== Hepatocellular carcinoma versus matched adjacent non-tumour liver in humans: protein changes [1-163 of 818] ==

Tumour tissue and paired adjacent non-tumour liver were taken from patients with hepatocellular carcinoma, the most common primary liver cancer. Proteins were digested with trypsin and measured by label-free mass spectrometry on a trapped ion mobility instrument. Comparing each tumour with liver from the same patient limits the effect of differences between individuals.

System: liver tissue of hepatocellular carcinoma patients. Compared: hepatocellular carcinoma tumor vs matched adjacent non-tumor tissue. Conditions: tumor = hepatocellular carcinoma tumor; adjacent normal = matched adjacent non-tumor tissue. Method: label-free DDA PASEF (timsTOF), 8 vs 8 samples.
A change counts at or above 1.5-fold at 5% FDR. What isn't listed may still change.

Of 4739 proteins compared, 303 were higher and 515 lower in “tumor” than in “adjacent normal”.

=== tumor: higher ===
MCM5 – DNA replication licensing factor MCM5 [P33992] | 15-fold, 5/5 agree
MCM7 – DNA replication licensing factor MCM7 [P33993] | 13-fold, 7/7 agree
MCM2 – DNA replication licensing factor MCM2 [P49736] | 13-fold, 5/6 agree
ACSL4 – Long-chain-fatty-acid--CoA ligase 4 [O60488] | 12-fold, 8/8 agree
PIGR – Polymeric immunoglobulin receptor [P01833] | 12-fold, 8/8 agree
THBS2 – Thrombospondin-2 [P35442] | 11-fold, 6/7 agree
NPC1 – NPC intracellular cholesterol transporter 1 [O15118] | 11-fold, 2/2 agree
KPNA2 – Importin subunit alpha-1 [P52292] | 10-fold, 3/3 agree
LAMB1 – Laminin subunit beta-1 [P07942] | 9.2-fold, 8/8 agree
UGT3A1 – UDP-glucuronosyltransferase 3A1 [Q6NUS8] | 8.8-fold, 3/3 agree
IGF2BP3 – Insulin-like growth factor 2 mRNA-binding protein 3 [O00425] | 8.5-fold, 3/3 agree
LAMA4 – Laminin subunit alpha-4 [Q16363] | 8.4-fold, 8/8 agree
VCAN – Versican core protein [P13611] | 7.9-fold, 6/7 agree
HMGB3 – High mobility group protein B3 [O15347] | 7.7-fold, 2/2 agree
MCM4 – DNA replication licensing factor MCM4 [P33991] | 7.3-fold, 4/4 agree
GBA1 – Lysosomal acid glucosylceramidase [P04062] | 7.2-fold, 8/8 agree
AKR1B10 – Aldo-keto reductase family 1 member B10 [O60218] | 6.7-fold, 6/8 agree
CPD – Carboxypeptidase D [O75976] | 6.7-fold, 8/8 agree
MCM3 – DNA replication licensing factor MCM3 [P25205] | 6.6-fold, 7/7 agree
RFC5 – Replication factor C subunit 5 [P40937] | 6.4-fold, 2/2 agree
GBP2 – Guanylate-binding protein 2 [P32456] | 6.2-fold, 8/8 agree
MCM6 – DNA replication licensing factor MCM6 [Q14566] | 6.1-fold, 8/8 agree
PYCR2 – Pyrroline-5-carboxylate reductase 2 [Q96C36] | 5.7-fold, 3/3 agree
STMN1 – Stathmin [P16949] | 5.6-fold, 6/6 agree
PSPH – Phosphoserine phosphatase [P78330] | 5.5-fold, 7/8 agree
FEN1 – Flap endonuclease 1 [P39748] | 5.4-fold, 8/8 agree
FN1 – Fibronectin [P02751] | 5-fold, 8/8 agree
TFRC – Transferrin receptor protein 1 [P02786] | 5-fold, 8/8 agree
CDV3 – Protein CDV3 homolog [Q9UKY7] | 4.6-fold, 5/5 agree
FURIN – Furin [P09958] | 4.3-fold, 3/3 agree
GGPS1 – Geranylgeranyl pyrophosphate synthase [O95749] | 4.1-fold, 7/7 agree
ATP2B2 – Plasma membrane calcium-transporting ATPase 2 [Q01814] | 4.1-fold, 6/6 agree
TRMT61A – tRNA (adenine(58)-N(1))-methyltransferase catalytic subunit TRMT61A [Q96FX7] | 4-fold, 4/4 agree
CAPG – Macrophage-capping protein [P40121] | 3.9-fold, 7/8 agree
ST3GAL1 – CMP-N-acetylneuraminate-beta-galactosamide-alpha-2,3-sialyltransferase 1 [Q11201] | 3.9-fold, 3/3 agree
PLOD2 – Procollagen-lysine,2-oxoglutarate 5-dioxygenase 2 [O00469] | 3.8-fold, 8/8 agree
GOLM1 – Golgi membrane protein 1 [Q8NBJ4] | 3.8-fold, 6/7 agree
CCDC134 – Coiled-coil domain-containing protein 134 [Q9H6E4] | 3.7-fold, 6/6 agree
FABP5 – Fatty acid-binding protein 5 [Q01469] | 3.7-fold, 7/8 agree
UBE4B – Ubiquitin conjugation factor E4 B [O95155] | 3.7-fold, 6/6 agree
APLP2 – Amyloid beta precursor like protein 2 [Q06481] | 3.7-fold, 4/4 agree
P4HA2 – Prolyl 4-hydroxylase subunit alpha-2 [O15460] | 3.6-fold, 4/4 agree
NID1 – Nidogen-1 [P14543] | 3.6-fold, 8/8 agree
NDRG1 – Protein NDRG1 [Q92597] | 3.6-fold, 8/8 agree
LAMC1 – Laminin subunit gamma-1 [P11047] | 3.6-fold, 8/8 agree
ENAH – Protein enabled homolog [Q8N8S7] | 3.6-fold, 8/8 agree
RNMT – mRNA cap guanine-N(7) methyltransferase [O43148] | 3.5-fold, 7/8 agree
ITGA6 – Integrin alpha-6 [P23229] | 3.4-fold, 8/8 agree
SCAMP3 – Secretory carrier-associated membrane protein 3 [O14828] | 3.4-fold, 8/8 agree
ATP1B3 – Sodium/potassium-transporting ATPase subunit beta-3 [P54709] | 3.4-fold, 6/7 agree
APOE – Apolipoprotein E [P02649] | 3.3-fold, 8/8 agree
PCNA – Proliferating cell nuclear antigen [P12004] | 3.3-fold, 8/8 agree
PHAX – Phosphorylated adapter RNA export protein [Q9H814] | 3.3-fold, 3/3 agree
FAM91A1 – Protein FAM91A1 [Q658Y4] | 3.3-fold, 8/8 agree
ABCF2 – ATP-binding cassette sub-family F member 2 [Q9UG63] | 3.2-fold, 6/7 agree
OGFOD3 – 2-oxoglutarate and iron-dependent oxygenase domain-containing protein 3 [Q6PK18] | 3.2-fold, 6/7 agree
RARRES2 – Retinoic acid receptor responder protein 2 [Q99969] | 3.2-fold, 7/7 agree
CACYBP – Calcyclin-binding protein [Q9HB71] | 3.2-fold, 8/8 agree
PSMG1 – Proteasome assembly chaperone 1 [O95456] | 3.2-fold, 7/7 agree
ITIH3 – Inter-alpha-trypsin inhibitor heavy chain H3 [Q06033] | 3.1-fold, 7/8 agree
MSH6 – DNA mismatch repair protein Msh6 [P52701] | 3.1-fold, 4/4 agree
LAMA2 – Laminin subunit alpha-2 [P24043] | 3.1-fold, 6/6 agree
GMPS – GMP synthase [glutamine-hydrolyzing] [P49915] | 3.1-fold, 8/8 agree
TBCE – Tubulin-specific chaperone E [Q15813] | 3-fold, 8/8 agree
ZRANB2 – Zinc finger Ran-binding domain-containing protein 2 [O95218] | 3-fold, 4/4 agree
NAA25 – N-alpha-acetyltransferase 25, NatB auxiliary subunit [Q14CX7] | 3-fold, 8/8 agree
EDF1 – Endothelial differentiation-related factor 1 [O60869] | 2.9-fold, 8/8 agree
CAP2 – Adenylyl cyclase-associated protein 2 [P40123] | 2.9-fold, 8/8 agree
SRSF11 – Serine/arginine-rich splicing factor 11 [Q05519] | 2.9-fold, 7/7 agree
ZC3H14 – Zinc finger CCCH domain-containing protein 14 [Q6PJT7] | 2.9-fold, 4/4 agree
THOC5 – THO complex subunit 5 [Q13769] | 2.9-fold, 5/5 agree
G6PD – Glucose-6-phosphate 1-dehydrogenase [P11413] | 2.9-fold, 7/8 agree
ERO1B – ERO1-like protein beta [Q86YB8] | 2.8-fold, 7/7 agree
PI4K2A – Phosphatidylinositol 4-kinase type 2-alpha [Q9BTU6] | 2.8-fold, 6/6 agree
HAT1 – Histone acetyltransferase type B catalytic subunit [O14929] | 2.8-fold, 5/5 agree
SLC12A7 – Solute carrier family 12 member 7 [Q9Y666] | 2.8-fold, 7/8 agree
TPST2 – Protein-tyrosine sulfotransferase 2 [O60704] | 2.8-fold, 8/8 agree
PDAP1 – 28 kDa heat- and acid-stable phosphoprotein [Q13442] | 2.8-fold, 7/7 agree
GALNT1 – Polypeptide N-acetylgalactosaminyltransferase 1 [Q10472] | 2.8-fold, 7/7 agree
RPL31 – Large ribosomal subunit protein eL31 [P62899] | 2.7-fold, 6/7 agree

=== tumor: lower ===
ACSM3 – Acyl-coenzyme A synthetase ACSM3, mitochondrial [Q53FZ2] | 38-fold, 6/6 agree
GYS2 – Glycogen [starch] synthase, liver [P54840] | 34-fold, 7/7 agree
PCK1 – Phosphoenolpyruvate carboxykinase, cytosolic [GTP] [P35558] | 28-fold, 7/7 agree
HSD17B13 – 17-beta-hydroxysteroid dehydrogenase 13 [Q7Z5P4] | 25-fold, 7/8 agree
DNAJB9 – DnaJ homolog subfamily B member 9 [Q9UBS3] | 17-fold, 2/2 agree
CYP1A2 – Cytochrome P450 1A2 [P05177] | 16-fold, 4/4 agree
SARDH – Sarcosine dehydrogenase, mitochondrial [Q9UL12] | 16-fold, 8/8 agree
ASPDH – Aspartate dehydrogenase domain-containing protein [A6ND91] | 16-fold, 8/8 agree
ADH4 – All-trans-retinol dehydrogenase [NAD(+)] ADH4 [P08319] | 15-fold, 8/8 agree
ENO3 – Beta-enolase [P13929] | 15-fold, 7/8 agree
GNMT – Glycine N-methyltransferase [Q14749] | 14-fold, 8/8 agree
TMEM220 – Transmembrane protein 220 [Q6QAJ8] | 14-fold, 3/3 agree
SLC27A5 – Long-chain fatty acid transport protein 5 [Q9Y2P5] | 14-fold, 8/8 agree
SPTBN2 – Spectrin beta chain, non-erythrocytic 2 [O15020] | 14-fold, 7/8 agree
CLEC4M – C-type lectin domain family 4 member M [Q9H2X3] | 13-fold, 6/6 agree
GLYAT – Glycine N-acyltransferase [Q6IB77] | 12-fold, 7/7 agree
ECHDC2 – Enoyl-CoA hydratase domain-containing protein 2, mitochondrial [Q86YB7] | 12-fold, 8/8 agree
ADH1A – Alcohol dehydrogenase 1A [P07327] | 12-fold, 8/8 agree
DMGDH – Dimethylglycine dehydrogenase, mitochondrial [Q9UI17] | 12-fold, 7/8 agree
CYP2B6 – Cytochrome P450 2B6 [P20813] | 11-fold, 7/7 agree
CYP2E1 – Cytochrome P450 2E1 [P05181] | 11-fold, 7/7 agree
AADAT – Kynurenine/alpha-aminoadipate aminotransferase, mitochondrial [Q8N5Z0] | 11-fold, 6/6 agree
ACACB – Acetyl-CoA carboxylase 2 [O00763] | 11-fold, 7/8 agree
AGXT2 – Alanine--glyoxylate aminotransferase 2, mitochondrial [Q9BYV1] | 11-fold, 7/7 agree
ACSM5 – Acyl-coenzyme A synthetase ACSM5, mitochondrial [Q6NUN0] | 11-fold, 6/6 agree
PPL – Periplakin [O60437] | 10-fold, 6/7 agree
FTCD – Formimidoyltransferase-cyclodeaminase [O95954] | 10-fold, 8/8 agree
GPT – Alanine aminotransferase 1 [P24298] | 10-fold, 8/8 agree
GCKR – Glucokinase regulatory protein [Q14397] | 9.9-fold, 4/4 agree
CYP2A6 – Cytochrome P450 2A6 [P11509] | 9.8-fold, 6/8 agree
STEAP4 – Metalloreductase STEAP4 [Q687X5] | 9.7-fold, 6/6 agree
UROC1 – Urocanate hydratase [Q96N76] | 9.7-fold, 8/8 agree
TNXB – Tenascin-X [P22105] | 9.6-fold, 8/8 agree
ADH6 – Alcohol dehydrogenase 6 [P28332] | 9.4-fold, 8/8 agree
RDH16 – Retinol dehydrogenase 16 [O75452] | 8.9-fold, 8/8 agree
PCK2 – Phosphoenolpyruvate carboxykinase [GTP], mitochondrial [Q16822] | 8.9-fold, 8/8 agree
CYP2C8 – Cytochrome P450 2C8 [P10632] | 8.7-fold, 8/8 agree
SELENOO – Protein adenylyltransferase SelO, mitochondrial [Q9BVL4] | 8.6-fold, 7/7 agree
SULT1A1 – Sulfotransferase 1A1 [P50225] | 8.6-fold, 8/8 agree
PACSIN3 – Protein kinase C and casein kinase substrate in neurons protein 3 [Q9UKS6] | 8.4-fold, 7/8 agree
RBP1 – Retinol-binding protein 1 [P09455] | 8.3-fold, 8/8 agree
BBOX1 – Gamma-butyrobetaine dioxygenase [O75936] | 8.3-fold, 5/5 agree
CYP2C9 – Cytochrome P450 2C9 [P11712] | 8.1-fold, 8/8 agree
STEAP3 – Metalloreductase STEAP3 [Q658P3] | 8-fold, 7/7 agree
FGGY – FGGY carbohydrate kinase domain-containing protein [Q96C11] | 8-fold, 8/8 agree
GSTM1 – Glutathione S-transferase Mu 1 [P09488] | 8-fold, 7/7 agree
PAH – Phenylalanine-4-hydroxylase [P00439] | 7.9-fold, 8/8 agree
GYG2 – Glycogenin-2 [O15488] | 7.8-fold, 5/5 agree
CYP4A11 – Cytochrome P450 4A11 [Q02928] | 7.8-fold, 7/7 agree
TMEM82 – Transmembrane protein 82 [A0PJX8] | 7.7-fold, 3/3 agree
HOGA1 – 4-hydroxy-2-oxoglutarate aldolase, mitochondrial [Q86XE5] | 7.7-fold, 4/4 agree
AKR7A3 – Aldo-keto reductase family 7 member A3 [O95154] | 7.4-fold, 8/8 agree
ALDH8A1 – 2-aminomuconic semialdehyde dehydrogenase [Q9H2A2] | 7.3-fold, 8/8 agree
AASS – Alpha-aminoadipic semialdehyde synthase, mitochondrial [Q9UDR5] | 7.3-fold, 8/8 agree
PALM3 – Paralemmin-3 [A6NDB9] | 7.3-fold, 7/7 agree
ACSM2A – Acyl-coenzyme A synthetase ACSM2A, mitochondrial [Q08AH3] | 7.2-fold, 7/8 agree
GCDH – Glutaryl-CoA dehydrogenase, mitochondrial [Q92947] | 7.2-fold, 8/8 agree
HPGD – 15-hydroxyprostaglandin dehydrogenase [NAD(+)] [P15428] | 7.2-fold, 6/7 agree
HSD17B6 – 17-beta-hydroxysteroid dehydrogenase type 6 [O14756] | 7.1-fold, 7/8 agree
SLCO1B3 – Solute carrier organic anion transporter family member 1B3 [Q9NPD5] | 7-fold, 4/4 agree
HPD – 4-hydroxyphenylpyruvate dioxygenase [P32754] | 6.9-fold, 8/8 agree
CYP4F12 – Cytochrome P450 4F12 [Q9HCS2] | 6.8-fold, 5/5 agree
CYP8B1 – 7-alpha-hydroxycholest-4-en-3-one 12-alpha-hydroxylase [Q9UNU6] | 6.8-fold, 6/7 agree
GBA3 – Cytosolic beta-glucosidase [Q9H227] | 6.8-fold, 5/5 agree
CTSG – Cathepsin G [P08311] | 6.7-fold, 8/8 agree
GSTZ1 – Maleylacetoacetate isomerase [O43708] | 6.6-fold, 8/8 agree
ADH1B – All-trans-retinol dehydrogenase [NAD(+)] ADH1B [P00325] | 6.5-fold, 8/8 agree
TKFC – Triokinase/FMN cyclase [Q3LXA3] | 6.4-fold, 7/8 agree
ACADL – Long-chain specific acyl-CoA dehydrogenase, mitochondrial [P28330] | 6.3-fold, 6/7 agree
ACADS – Short-chain specific acyl-CoA dehydrogenase, mitochondrial [P16219] | 6.3-fold, 8/8 agree
AKR1C4 – Aldo-keto reductase family 1 member C4 [P17516] | 6.3-fold, 8/8 agree
PHYHD1 – Phytanoyl-CoA dioxygenase domain-containing protein 1 [Q5SRE7] | 6.3-fold, 8/8 agree
ACSM2B – Acyl-coenzyme A synthetase ACSM2B, mitochondrial [Q68CK6] | 6.3-fold, 7/8 agree
UGT2B15 – UDP-glucuronosyltransferase 2B15 [P54855] | 6.3-fold, 8/8 agree
FMO3 – Flavin-containing monooxygenase 3 [P31513] | 6.2-fold, 7/8 agree
ADH1C – Alcohol dehydrogenase 1C [P00326] | 6.2-fold, 7/8 agree
UGT2B10 – UDP-glucuronosyltransferase 2B10 [P36537] | 6.2-fold, 7/8 agree
BDH2 – Dehydrogenase/reductase SDR family member 6 [Q9BUT1] | 6.2-fold, 8/8 agree
MPO – Myeloperoxidase [P05164] | 6.1-fold, 7/8 agree
VWA8 – von Willebrand factor A domain-containing protein 8 [A3KMH1] | 6.1-fold, 8/8 agree

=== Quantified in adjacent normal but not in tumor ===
CLEC4G – C-type lectin domain family 4 member G [Q6UXB4] | 8/8 replicates
NAT2 – Arylamine N-acetyltransferase 2 [P11245] | 7/8 replicates
OIT3 – Oncoprotein-induced transcript 3 protein [Q8WWZ8] | 8/8 replicates

The MCM2–7 replication licensing helicase subunits rise together in tumour, along with FEN1 and RFC5, which points to active DNA replication. Classic differentiated hepatocyte functions fall, including glycogen synthesis (GYS2), gluconeogenesis (PCK1), cytochromes P450 such as CYP1A2 and CYP2E1, and glycine and methyl-group metabolism (GNMT, SARDH, DMGDH). The sinusoidal endothelial lectins CLEC4G and CLEC4M drop or go undetected, and laminins, versican and thrombospondin-2 rise, so part of the difference reflects the tumour's altered vasculature and stroma rather than only changes within the cancer cells.